== Igkv7-33, Ig kappa chain V-I region S107A in Mus musculus ==

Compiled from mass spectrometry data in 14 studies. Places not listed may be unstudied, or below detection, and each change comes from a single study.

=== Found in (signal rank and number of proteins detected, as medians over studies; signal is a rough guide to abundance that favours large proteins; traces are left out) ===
• blood serum: rank 230 of 840 (3 studies, 130 to 270)
• blood plasma: rank 220 of 760 (7 studies, 160 to 510)
• ascites: rank 410 of 1500 (2 studies, 210 to 610)

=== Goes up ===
• 14-week-old vs 4-week-old females [sciatic nerve of C57BL/6J mice]: 1.6-fold (n=3)
• imiquimod with vehicle gel vs vehicle gel only [back skin of adult mice]: 4.8-fold (n=6)

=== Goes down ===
• rapamycin vs control [blood plasma of UM-HET3 mice]: 1.6-fold (n=26)